## Homo sapiens ARHGEF1 (Rho guanine nucleotide exchange factor 1) (entries 1 to 288 of 866)

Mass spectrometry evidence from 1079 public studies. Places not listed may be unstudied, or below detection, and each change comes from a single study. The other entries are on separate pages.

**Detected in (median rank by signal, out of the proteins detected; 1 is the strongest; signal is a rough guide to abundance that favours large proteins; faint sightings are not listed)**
• naive T cells; #200 of 5400 (1 study)
• memory T cells; #200 of 5500 (1 study)
• CD4+CCR6+ T cells; #200 of 5000 (1 study)
• JJN-3 cells; #300 of 8400 (1 study)
• conventional CD4+ T cells; #200 of 3000 (1 study)
• LX-2 cells; #310 of 7300 (2 studies, 270 to 350)
• induced regulatory T cells; #220 of 3500 (1 study)
• regulatory T cells; #210 of 3100 (1 study)
• CD3+ T cells; #230 of 3100 (1 study)
• thymus; #240 of 3100 (1 study)
• OCI-Ly1 cells; #380 of 7900 (1 study)
• 1BR3-hTERT cells; #390 of 7400 (1 study)
• esophageal epithelium; #230 of 2500 (1 study)
• activated CD4+ T cells; #280 of 3400 (1 study)
• umbilical cord blood; #230 of 2200 (1 study)
• NCI-H929 cells; #480 of 8500 (1 study)
• urinary bladder; #360 of 4600 (1 study)
• peripheral blood mononuclear cells; #410 of 5900 (5 studies, 170 to 1400)
• THP-1 macrophages (Homo sapiens with Vaccinia virus); #470 of 7200 (1 study)
• blood neutrophils; #370 of 3500 (10 studies, middle half 310 to 440)
• cervical squamous cell carcinoma cells; #510 of 6300 (1 study)
• gingival fibroblasts (Homo sapiens with Human alphaherpesvirus 1); #470 of 5200 (1 study)
• intermediate monocytes; #460 of 4100 (1 study)
• U1 cells (Homo sapiens with Human immunodeficiency virus 1); #590 of 6400 (1 study)
• HCCLM3 cells; #560 of 5800 (1 study)
• CD8+ CAR-T cells; #600 of 6400 (1 study)
• KM12C cells; #620 of 6800 (1 study)
• LM2 cells; #650 of 7400 (1 study)
• CD8+ T cell clones; #410 of 2800 (1 study)
• RC-K8 cells; #700 of 7800 (1 study)
• CD4+ T cells; #580 of 5200 (4 studies, 280 to 1100)
• CD8+ T cells; #400 of 2400 (4 studies, 280 to 1000)
• cultured breast cell line; #680 of 6900 (1 study)
• A673 cells; #630 of 5900 (2 studies, 440 to 820)
• SK-N-SH cells (Homo sapiens with Severe acute respiratory syndrome coronavirus 2); #570 of 4600 (1 study)
• A549-hACE2 cells (Homo sapiens with Severe acute respiratory syndrome coronavirus 2); #690 of 6700 (1 study)
• AML blasts; #650 of 5800 (2 studies, 400 to 900)
• T2 cells; #580 of 4700 (1 study)
• chronic lymphocytic leukemia cells; #530 of 3800 (3 studies, 500 to 720)
• KM12L4a cells; #650 of 5600 (1 study)
• A549-hACE2 cells; #710 of 6700 (1 study)
• monocytes (Homo sapiens with Zika virus); #470 of 2800 (1 study)
• OCI-AML5 cells; #670 of 5900 (1 study)
• OPM-2 cells; #800 of 8100 (1 study)
• NCI-H1568 cells; #760 of 7200 (1 study)
• CD4+ CAR-T cells; #640 of 5100 (1 study)
• T cells; #560 of 3700 (7 studies, 400 to 1700)
• endothelial cells; #600 of 4300 (1 study)
• vertebra bone marrow; #680 of 5400 (1 study)
• MD55A3 cells; #800 of 7700 (1 study)
• SNU-C5 cells (Homo sapiens with Escherichia coli); #880 of 9100 (1 study)
• PSN1 cells; #870 of 8900 (1 study)
• CD34+ hematopoietic stem/progenitor cells; #770 of 7000 (1 study)
• MM6 cells; #720 of 5900 (1 study)
• U937 cells; #690 of 5400 (6 studies, 320 to 1500)
• Ewing sarcoma xenograft tumors (Homo sapiens with Mus musculus); #700 of 5600 (1 study)
• KM12SM cells; #780 of 6700 (1 study)
• HFFF2 cells (Homo sapiens with Human betaherpesvirus 5); #780 of 6800 (1 study)
• Ewing sarcoma cells; #820 of 7300 (1 study)
• lymphoblastoid cells; #580 of 3600 (2 studies, 400 to 760)
• ML-2 cells; #730 of 5800 (1 study)
• Mono-Mac-6 cells; #750 of 6000 (1 study)
• giant cell tumor of bone cells; #820 of 7000 (1 study)
• HPB-ALL cells; #560 of 3200 (1 study)
• LS180 cells; #1000 of 11000 (1 study)
• urothelial tumoroids; #620 of 3800 (1 study)
• A375 cells; #760 of 5600 (16 studies, middle half 620 to 1100)
• fibroblasts (Homo sapiens with human cytomegalovirus); #820 of 6600 (1 study)
• UT-7 cells; #780 of 5900 (1 study)
• monocytes; #550 of 2900 (4 studies, 400 to 680)
• OCI-AML3 cells; #650 of 4100 (3 studies, 440 to 1300)
• PL-21 cells; #780 of 5700 (1 study)
• ALL-SIL cells; #590 of 3300 (1 study)
• pleura; #770 of 5500 (1 study)
• MCF7 and T47D cells; #890 of 7400 (1 study)
• SW1990 cells; #870 of 7000 (1 study)
• SNU-C5 cells; #930 of 8000 (1 study)
• SCC13 cells; #690 of 4400 (1 study)
• naive B cells; #600 of 3300 (2 studies, 440 to 760)
• bronchoalveolar lavage fluid; #710 of 4600 (1 study)
• LP-1 cells; #950 of 8100 (1 study)
• KG-1a cells; #830 of 6000 (1 study)
• 1321N1 cells; #1100 of 11000 (1 study)
• HEK293 Flp-In cells; #1000 of 8400 (1 study)
• PLB-985 cells; #850 of 5900 (1 study)
• low-density neutrophils; #630 of 3200 (1 study)
• aortic smooth muscle cells; #800 of 5300 (1 study)
• HFFF-TERT fibroblasts (Homo sapiens with human cytomegalovirus); #840 of 5800 (1 study)
• placenta barrier model; #940 of 7000 (1 study)
• luminal progenitor cells; #870 of 5800 (1 study)
• Burkitt lymphoma tumor; #790 of 4900 (1 study)
• MFM223 and MDA-MB-231 cells; #950 of 6900 (1 study)
• synovial membrane; #960 of 7000 (1 study)
• MEG-01 cells; #990 of 7300 (2 studies, 920 to 1100)
• MDA-MB-231-LM2 cells; #860 of 5600 (1 study)
• SET-2 cells; #890 of 5900 (1 study)
• AML cells; #890 of 5800 (4 studies, 460 to 1300)
• OKF6/TERT1 cells; #750 of 4100 (1 study)
• DAOY cells; #900 of 5900 (2 studies, 900 to 910)
• urothelial tumor cells; #720 of 3700 (1 study)
• KURAMOCHI cells; #840 of 5100 (1 study)
• KBM-7 cells; #1000 of 7500 (1 study)
• colon cancer cells; #940 of 6100 (1 study)
• THP-1 cells (Homo sapiens with Semliki Forest virus); #840 of 4900 (1 study)
• lentoid bodies; #1100 of 8700 (1 study)
• NCH82 cells; #610 of 2600 (1 study)
• HEL92.1.7 cells; #920 of 5800 (1 study)
• EOL-1 cells; #940 of 5900 (1 study)
• SK-MEL-2 cells; #1000 of 6600 (1 study)
• bronchial epithelial cells; #920 of 5500 (1 study)
• THP-1 macrophages; #780 of 4000 (10 studies, middle half 680 to 950)
• interventricular septum; #920 of 5400 (1 study)
• peripheral blood leukocytes; #800 of 4100 (1 study)
• KG-1 cells; #970 of 6000 (1 study)
• lymphoma cell lines; #1200 of 9100 (1 study)
• kidney tubular epithelial cells; #1200 of 9200 (1 study)
• dermal microvascular endothelial cells; #1000 of 6700 (2 studies, 850 to 1200)
• DU145 cells; #1000 of 6200 (2 studies, 740 to 1300)
• SCaBER cells; #930 of 5400 (1 study)
• HMy2.C1R cells; #1100 of 7700 (1 study)
• B cells; #680 of 2900 (3 studies, 210 to 1500)
• neutrophils; #680 of 2900 (5 studies, 300 to 1500)
• TIG-3 cells; #1000 of 6700 (1 study)
• bronchial epithelial cells (Homo sapiens with Severe acute respiratory syndrome coronavirus 2); #930 of 5400 (1 study)
• BJ-5ta cells; #1000 of 6400 (1 study)
• A375R cells; #960 of 5600 (1 study)
• P12-ICHIKAWA cells; #740 of 3300 (1 study)
• HSB-2 cells; #750 of 3300 (1 study)
• Jurkat cells; #980 of 5600 (19 studies, middle half 740 to 1200)
• SD-1 cells; #980 of 5700 (1 study)
• bronchial epithelial cells (Homo sapiens with Severe acute respiratory syndrome-related coronavirus); #960 of 5400 (1 study)
• NCM460 cells; #480 of 1300 (1 study)
• HT-29 cells; #1100 of 7100 (6 studies, 380 to 2300)
• fibroblasts (Homo sapiens with Murine respirovirus); #1100 of 7300 (1 study)
• SNU-387 cells; #1000 of 6300 (2 studies, 320 to 1800)
• MOLM-13 cells; #920 of 4800 (4 studies, 530 to 1600)
• bone marrow leukemic blasts; #620 of 2200 (1 study)
• THP-1 cells; #880 of 4400 (20 studies, middle half 740 to 980)
• SEM cells; #1200 of 8100 (1 study)
• EGI-1 cells; #1000 of 5800 (1 study)
• cancer cell lines; #1100 of 6900 (2 studies, 890 to 1400)
• hTERT RPE-1 cells; #1100 of 7100 (3 studies, 670 to 1500)
• mammary epithelial and breast cancer cell lines; #890 of 4300 (1 study)
• WM239A cells; #1200 of 7200 (1 study)
• mesangial cells; #1100 of 6800 (1 study)
• A549 cells (Homo sapiens with Human adenovirus C serotype 5); #1000 of 5600 (1 study)
• HL-60 cells; #920 of 4500 (6 studies, 730 to 3500)
• EA.hy926 cells; #1200 of 7900 (2 studies)
• pancreatic neuroendocrine neoplasm; #1100 of 7000 (1 study)
• HUVEC-CS cells; #1100 of 5900 (1 study)
• leukemic stem/progenitor cells; #1200 of 7800 (1 study)
• low-grade serous ovarian cancer cells; #800 of 3400 (1 study)
• HEL cells; #1000 of 5500 (1 study)
• MUTZ-3 cells; #890 of 4200 (1 study)
• SUM159PT cells; #1000 of 5600 (5 studies, 770 to 2000)
• white blood cells; #640 of 2100 (2 studies, 370 to 900)
• LN-229 cells; #610 of 2000 (2 studies, 420 to 810)
• SKM-1 cells; #1100 of 6000 (1 study)
• NB4 cells; #970 of 4900 (2 studies, 530 to 1400)
• MOLT-16 cells; #810 of 3400 (1 study)
• RS4;11 cells; #1100 of 5800 (1 study)
• aortic endothelial cells; #1100 of 6100 (2 studies, 850 to 1300)
• SiHa cells (Homo sapiens with Human papillomavirus type 16); #880 of 3900 (1 study)
• lung endothelial cells; #1300 of 8500 (1 study)
• cancer-associated fibroblasts; #1200 of 6700 (2 studies, 1000 to 1300)
• A549 cells (Homo sapiens with Influenza B virus); #1000 of 5300 (1 study)
• MOLT-4 cells; #1100 of 5600 (2 studies, 940 to 1200)
• Hep3B2.1-7 cells; #1100 of 6600 (1 study)
• Ramos cells; #950 of 4500 (5 studies, 600 to 1700)
• CCRF-CEM cells; #860 of 3600 (1 study)
• MelJuSo cells; #1000 of 5000 (2 studies, 590 to 1400)
• acute myeloid leukemia cells; #930 of 4300 (1 study)
• cardiac endothelial cells; #1300 of 8400 (1 study)
• organotypic epidermis; #1200 of 6700 (1 study)
• melanoma; #1200 of 7300 (3 studies, 1200 to 2400)
• blood outgrowth endothelial cells; #1300 of 8300 (1 study)
• A549 cells; #1100 of 6200 (27 studies, middle half 860 to 1600)
• JeKo-1 cells; #1100 of 5500 (1 study)
• HFFF-TERT fibroblasts; #1200 of 6900 (2 studies, 1200 to 1300)
• brain endothelial cells; #1400 of 8500 (1 study)
• tonsil; #890 of 3600 (2 studies, 860 to 920)
• SK-MEL-147 cells; #1300 of 8000 (1 study)
• SIG-M5 cells; #1100 of 5800 (1 study)
• liver endothelial cells; #1400 of 8400 (1 study)
• mobilized peripheral blood CD34+ cells; #1400 of 8300 (1 study)
• Kasumi-1 cells; #960 of 4200 (3 studies, 460 to 980)
• tumor; #1200 of 6200 (1 study)
• pancreatic cancer cells; #1300 of 7000 (2 studies, 440 to 2100)
• HFFF-TERT fibroblasts (Homo sapiens with Vaccinia virus); #1200 of 6900 (2 studies, 1200 to 1300)
• mature monocyte-derived dendritic cells (Homo sapiens with human herpesvirus 2); #930 of 3800 (1 study)
• KARPAS-45 cells; #870 of 3400 (1 study)
• peripheral blood leukemia cells; #1100 of 5600 (3 studies, 1100 to 1500)
• endothelial colony forming cells; #1400 of 8300 (1 study)
• pelvis bone marrow; #1100 of 5500 (1 study)
• ES-2 cells; #1100 of 4800 (1 study)
• macrophages; #920 of 3600 (2 studies, 590 to 1200)
• brain microvascular endothelial cells; #1100 of 4900 (5 studies, 730 to 1300)
• patient-derived tumoroids; #1300 of 6600 (1 study)
• iPSC-derived microglia; #1200 of 6500 (3 studies, 570 to 1300)
• gastric tumor tissue immune cells; #630 of 1600 (1 study)
• kidney endothelial cells; #1400 of 8500 (1 study)
• intestine; #790 of 2600 (1 study)
• spleen; #890 of 3200 (1 study)
• kidney tubules; #1100 of 5000 (1 study)
• NCI-H838 cells; #880 of 3100 (1 study)
• OCI cells; #840 of 2900 (1 study)
• MDA-MB-468 cells; #1200 of 5600 (5 studies, 890 to 2000)
• peripheral blood AML blasts; #1200 of 5500 (1 study)
• skull bone marrow; #1000 of 4300 (1 study)
• Calu-3 cells (Homo sapiens with Severe acute respiratory syndrome coronavirus 2); #1400 of 7400 (4 studies, 620 to 3000)
• embryoid bodies; #1400 of 7200 (1 study)
• A431 cells; #1400 of 7900 (3 studies, 1400 to 3900)
• HFFF2 cells; #1300 of 6700 (1 study)
• SK-MEL-28 cells; #1400 of 7000 (2 studies, 810 to 1900)
• oral squamous cell carcinoma; #1100 of 4600 (1 study)
• Merkel cell carcinoma xenograft tumor (Homo sapiens with Mus musculus); #1700 of 11000 (1 study)
• SaOS-2 cells; #1200 of 5400 (2 studies, 960 to 1400)
• A549 cells (Homo sapiens with Severe acute respiratory syndrome coronavirus 2); #1000 of 4100 (4 studies, 480 to 1600)
• MDA-MB-231 cells; #1100 of 4300 (36 studies, middle half 750 to 1400)
• D283 Med cells; #1600 of 9600 (1 study)
• H4 cells; #1200 of 5100 (1 study)
• iPSC-derived macrophages; #1100 of 4500 (4 studies, 1100 to 2600)
• C1R cells; #780 of 2200 (1 study)
• mesenchymal stem cells; #1300 of 6300 (3 studies, 410 to 1900)
• vertebra; #1200 of 5700 (1 study)
• osteoblasts; #1400 of 7100 (1 study)
• HFFF-TERT fibroblasts (Homo sapiens with Human betaherpesvirus 5); #1400 of 7000 (2 studies, 670 to 2100)
• MV4-11 cells; #1300 of 6300 (6 studies, 600 to 2500)
• Hs 578T cells; #1200 of 5600 (2 studies, 1100 to 1400)
• THP-1 cells (Homo sapiens with Mycobacterium marinum); #920 of 3100 (1 study)
• MEL202 R625G-DEG cells; #1500 of 7900 (1 study)
• B-ALL cells; #710 of 1800 (1 study)
• BLM cells; #1500 of 7700 (1 study)
• N/TERT keratinocytes; #1100 of 4700 (1 study)
• mature monocyte-derived dendritic cells (Homo sapiens with human herpesvirus 1); #1000 of 3800 (1 study)
• MM.1S cells; #1200 of 5400 (7 studies, 670 to 1700)
• pelvis; #1200 of 5400 (1 study)
• SH-SY5Y cells; #1500 of 7500 (13 studies, middle half 1300 to 1700)
• RT-112 cells; #850 of 2600 (2 studies, 620 to 1100)
• foreskin fibroblasts; #1200 of 4900 (2 studies, 710 to 1600)
• RKO cells; #1200 of 5200 (9 studies, middle half 1100 to 1300)
• ARPE-19 cells; #1400 of 6600 (2 studies, 1200 to 1600)
• SUP-T1 cells; #880 of 2700 (2 studies, 630 to 1100)
• CaOV3 cells; #1200 of 5000 (1 study)
• RERF-LC-KJ cells; #980 of 3300 (1 study)
• monocyte-derived dendritic cells; #790 of 2100 (1 study)
• dermal lymphatic endothelial cells; #1200 of 4600 (1 study)
• SW48 cells; #1000 of 3400 (1 study)
• urothelial cells; #1500 of 7500 (1 study)
• U-87 MG cells; #1300 of 5200 (4 studies, 73 to 2000)
• BxPC-3 cells; #1000 of 3400 (2 studies)
• urothelial cells (Homo sapiens with BK polyomavirus); #1500 of 7500 (1 study)
• NCI-H2030 cells; #1300 of 5600 (2 studies, 1100 to 1500)
• skeletal muscle fibers; #1000 of 3200 (1 study)
• articular chondrocytes; #1500 of 7200 (1 study)
• RPTEC/TERT1 cells; #1100 of 4000 (1 study)
• HLE-B3 cells; #1200 of 4600 (1 study)
• leukocytes; #530 of 880 (1 study)
• sputum; #900 of 2600 (1 study)
• blood platelets; #1100 of 3700 (2 studies, 780 to 1400)
• metastatic pancreatic ductal adenocarcinoma tumor; #1500 of 7000 (1 study)
• monocyte-derived mature dendritic cells (Homo sapiens with Human alphaherpesvirus 1); #1100 of 3900 (1 study)
• LOUCY cells; #1100 of 3600 (1 study)
• H1299 cells; #1600 of 7500 (2 studies, 1300 to 1900)
• blood serum; #660 of 1300 (1 study)
• PEER cells; #1100 of 3400 (1 study)
• colorectal cancer organoids; #1400 of 6200 (3 studies, 520 to 1900)
• mature monocyte-derived dendritic cells; #1100 of 3800 (1 study)
• OVCAR-8 cells; #1500 of 6300 (2 studies, 880 to 2000)
• A549 cells (Homo sapiens with Influenza A virus); #1500 of 7100 (4 studies, 1100 to 2000)
• esophagus; #1400 of 5800 (3 studies, 910 to 1800)
• osteosarcoma cells; #1500 of 7100 (1 study)
• keratinocytes; #1200 of 4100 (6 studies, 440 to 1700)
• HT-1080 cells; #1300 of 5000 (5 studies, 980 to 2100)
• HUVEC; #1500 of 6500 (5 studies, 1000 to 2100)
• liver sinusoidal endothelial cells; #1500 of 6800 (1 study)
• T47D cells; #1400 of 5700 (4 studies, 1200 to 2100)
• HCT116 cells; #1400 of 5600 (30 studies, middle half 1200 to 1800)
• U251 cells; #1400 of 5400 (3 studies, 1200 to 1600)
• HPAC cells; #1200 of 4300 (2 studies, 1200 to 1300)
• monocyte-derived mature dendritic cells (Homo sapiens with Human alphaherpesvirus 2); #1200 of 3900 (1 study)
• limbal epithelial stem cells; #1200 of 4100 (1 study)
• K562 cells; #1400 of 5800 (23 studies, middle half 1000 to 1800)
• fibroblasts; #1600 of 6800 (5 studies, 840 to 2400)
• WM-266-4 cells; #950 of 2500 (1 study)
• HaCaT cells (Homo sapiens with Human alphaherpesvirus 1); #1500 of 5800 (1 study)
• AC16 cells (Homo sapiens with Severe acute respiratory syndrome coronavirus 2); #1300 of 4400 (1 study)
• A-498 cells; #1700 of 7400 (1 study)